== TB22.2 Esterase Rv3036c in Mycobacterium tuberculosis ==

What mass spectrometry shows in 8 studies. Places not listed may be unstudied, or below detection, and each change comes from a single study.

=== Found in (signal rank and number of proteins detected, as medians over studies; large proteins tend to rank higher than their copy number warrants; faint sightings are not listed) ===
cultured cells  rank 1300 of 2500 (7 studies, 180 to 1800)

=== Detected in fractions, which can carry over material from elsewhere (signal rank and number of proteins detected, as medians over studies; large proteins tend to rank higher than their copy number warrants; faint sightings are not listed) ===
cultured cells, culture medium  rank 84 of 730 (1 study)

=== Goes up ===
culture filtrate of Mycobacterium tuberculosis clinical isolate S169 cultures | acid stress pH 4.5 vs pH 6.5 | 2.5× (n=3)